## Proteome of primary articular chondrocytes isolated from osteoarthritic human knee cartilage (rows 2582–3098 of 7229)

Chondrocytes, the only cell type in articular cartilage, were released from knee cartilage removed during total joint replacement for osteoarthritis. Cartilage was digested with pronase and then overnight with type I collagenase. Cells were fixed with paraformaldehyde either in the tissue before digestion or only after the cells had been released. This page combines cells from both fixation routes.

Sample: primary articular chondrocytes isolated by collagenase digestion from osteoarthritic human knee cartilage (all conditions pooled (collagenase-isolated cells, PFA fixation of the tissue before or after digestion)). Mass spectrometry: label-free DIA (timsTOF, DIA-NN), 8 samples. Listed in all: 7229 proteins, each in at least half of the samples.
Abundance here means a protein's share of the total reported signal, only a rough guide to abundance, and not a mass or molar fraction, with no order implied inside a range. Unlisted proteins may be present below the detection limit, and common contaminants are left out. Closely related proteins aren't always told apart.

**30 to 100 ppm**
- AACS
- AAK1
- ABCC1
- ABCC4
- ABTB2
- ACAP2
- ACOX1
- ACTR3B
- AFDN
- AGFG1
- AGK
- AGPS
- AHNAK2
- AKAP12
- AKT2
- ALG12
- AMDHD2
- AQR
- ARAP1
- ARHGAP29
- ARL6IP4
- ARMC8
- ARMC9
- ARRB1
- ARSB
- ATG4B
- ATP5IF1
- ATP6AP1
- ATXN2L
- B3GAT3
- B4GALT4
- BACC1
- BAG1
- BAG2
- BAG5
- BAG6
- BAZ1B
- BCL7C
- BLOC1S2
- BLOC1S3
- BLOC1S4
- BOK
- BPHL
- BRD4
- BRIX1
- BUD31
- BZW2
- C11orf68
- C11orf98
- C17orf58
- C1orf198
- C1QTNF8
- C1S
- C4A
- CCDC25
- CCDC9
- CCN1
- CCPG1
- CD82
- CDC42BPA
- CDK2
- CDK4
- CDK6
- CDS2
- CHCHD3
- CHERP
- CHMP6
- CHORDC1
- CHP1
- CHPF
- CHRAC1
- CHTOP
- CISD3
- CLASP1
- CLASP2
- CLCC1
- CLIC6
- CLVS2
- CMC4
- CNN2
- CNOT3
- CNTNAP1
- COG3
- COG4
- COG5
- COG6
- COG7
- COL12A1
- COL15A1
- COL16A1
- COL5A2
- COMMD5
- COMMD6
- COX5B
- CPOX
- CPSF3
- CPT2
- CRLF1
- CSGALNACT2
- CSTF3
- CTBP2
- CTBS
- CTSA
- CUL2
- CUTC
- CWC25
- CXCL12
- CYP27A1
- CYRIA
- CYRIB
- DAP
- DBR1
- DCTN5
- DDA1
- DDI2
- DDR2
- DENND10
- DENR
- DFFA
- DHRS1
- DIABLO
- DIDO1
- DIP2C
- DIS3
- DLGAP4
- DNAJA3
- DNAJB4
- DNAJB6
- DNAJC16
- DNAJC7
- DNAJC8
- DTNB
- DYNC1I1
- EBNA1BP2
- ECHDC1
- ECI2
- EDC4
- EFHD2
- EFS
- ELOVL1
- EMC3
- EMC4
- EMC8
- EPB41L1
- EPM2A
- ERAP2
- ERF
- ERLEC1
- ERMP1
- ERRFI1
- EXOC1
- EXOC2
- EXOC3
- EXOC4
- EXOC5
- EXOC6B
- EXOSC3
- EXOSC7
- FAHD1
- FAHD2A
- FAM98A
- FAM98C
- FCGRT
- FHL2
- FKBP14
- FNDC3A
- FNTB
- FOXC1
- FOXK1
- FUT8
- GALK2
- GALNS
- GALNT15
- GALNT16
- GALNT5
- GAPVD1
- GATAD2B
- GBA1
- GCDH
- GCLC
- GEMIN5
- GET4
- GFM1
- GGA1
- GIGYF2
- GIT2
- GLUL
- GNAI3
- GNAQ
- GNE
- GOLGA4
- GOLM1
- GOLPH3L
- GPRC5C
- GPSM1
- GSDME
- GSTA4
- GTF2F1
- GTPBP1
- HAX1
- HBS1L
- HDAC6
- HDGFL2
- HERC4
- HEXIM1
- HINT3
- HIP1R
- HMGA1
- HMGCS1
- HMGN2
- HPCAL1
- HPF1
- HSPA14
- HSPBP1
- HTATSF1
- HTRA2
- IDH3G
- IFI35
- IFT140
- IFT81
- IGBP1
- IL16
- INPP1
- IPO4
- IRF3
- IRS1
- ITGA10
- ITPRIP
- JMJD7
- JUNB
- JUND
- KANK1
- KDM1A
- KEAP1
- KIAA2013
- KLF4
- KLHL15
- KLHL22
- KMT2A
- KPNA1
- KRTCAP2
- KYAT3
- LAMA5
- LEMD3
- LEO1
- LIMCH1
- LMF2
- LMNB1
- LRBA
- LRP10
- LUC7L3
- LZIC
- MAN1A2
- MAN1B1
- MAP1S
- MAP2K3
- MAP2K4
- MAP7D3
- MAPKAPK2
- MAX
- MCCC2
- MFF
- MGAT2
- MGMT
- MICAL1
- MIOS
- MLKL
- MMP14
- MOB4
- MOCS3
- MPDU1
- MPHOSPH10
- MPV17
- MRAS
- MRPS9
- MTR
- MZT2B
- NADSYN1
- NBAS
- NCBP2
- NCKIPSD
- NDUFA12
- NDUFA5
- NDUFB6
- NDUFB9
- NDUFS7
- NDUFV1
- NECAP1
- NECAP2
- NELFE
- NHLRC3
- NMD3
- NMRAL1
- NOC2L
- NOL6
- NOP10
- NOP2
- NRDC
- NSDHL
- NT5C2
- NUCKS1
- NUDCD3
- NUDT2
- NUDT9
- NUFIP2
- NUP160
- NUP188
- NUP43
- NUP88
- NXF1
- OGT
- OPTN
- OTUD6B
- PAAF1
- PAFAH1B3
- PALM2AKAP2
- PALMD
- PARN
- PARP4
- PAXX
- PCIF1
- PCYOX1L
- PDHX
- PDK1
- PDPR
- PHF2
- PHKA1
- PHLDA1
- PI4K2A
- PIEZO1
- PIGS
- PIGT
- PIK3R4
- PIN1
- PLCG2
- PLEKHA5
- PLSCR4
- PLXNB2
- PMPCB
- POGLUT2
- POLD1
- POLDIP2
- POLR1C
- POLR2E
- POLR2M
- PPAT
- PPIL4
- PPP1R10
- PPP1R8
- PPP1R9B
- PPP2R5A
- PPP2R5C
- PPP4R1
- PPP6R3
- PQBP1
- PREX1
- PRKG1
- PRPF4
- PRRC2A
- PRRC2C
- PRXL2A
- PSAT1
- PSME4
- PSTPIP1
- PTGES2
- PTPN1
- PYCR2
- QPCTL
- RAB28
- RAB38
- RAB3GAP1
- RABGGTB
- RANBP3
- RAP1GDS1
- RBFOX2
- RBM10
- RBM12B
- RBM26
- RBM8A
- RBMXL1
- RCAN1
- RCC2
- REEP3
- RETREG3
- RFC2
- RING1
- RMDN3
- RNASEH2A
- RNF114
- ROR2
- RPL26L1
- RPP30
- RPS6KA2
- RRAGA
- RRM2B
- S100A2
- SARM1
- SART1
- SC5D
- SCAF4
- SCLY
- SDF2L1
- SDHC
- SEC11C
- SEC62
- SEH1L
- SELENOF
- SERPING1
- SH2D4A
- SH3PXD2B
- SHPK
- SIRT5
- SLC11A2
- SLC16A1
- SLC25A20
- SLC2A10
- SLC30A7
- SLC39A7
- SLC41A3
- SLC7A5
- SMARCE1
- SNCA
- SNCG
- SNX17
- SNX18
- SON
- SORD
- SPRYD7
- SPTLC1
- SRBD1
- SRP19
- SRRM1
- STAT5B
- STAT6
- STK4
- STRN3
- STRN4
- STX16
- STX6
- SUGP2
- SUMF1
- SUSD5
- SVIL
- SYAP1
- SYNE3
- SZT2
- TAPBP
- TARS3
- TATDN1
- TAX1BP3
- TBC1D13
- TBC1D4
- TCERG1
- TCP11L1
- TCTN3
- TELO2
- THOC2
- TIMM13
- TIMM23
- TIMM29
- TK2
- TMED5
- TMED8
- TMEM100
- TMEM115
- TMEM192
- TMEM230
- TMEM87B
- TMX2
- TNC
- TNFAIP8L3
- TNXB
- TOP2B
- TPMT
- TRIM25
- TRIM5
- TRIOBP
- TRMT11
- TRMT6
- TRPS1
- TRUB1
- TTLL12
- TUSC3
- UBE2R2
- UBL5
- UBR5
- UBXN7
- UPF2
- UQCRQ
- VCAN
- VCPIP1
- VPS11
- VPS13C
- VPS18
- VPS36
- VPS37B
- VPS51
- VPS53
- VRK2
- WASHC2A
- WDFY1
- WDR13
- WDR18
- WDR44
- WDR5
- WFS1
- WIPF1
- WIPF2
- WIPI2
- WRNIP1
- XPC
- XPO4
- YIPF4
- YTHDF2
- ZFP36
- ZNF638
- ZNRD2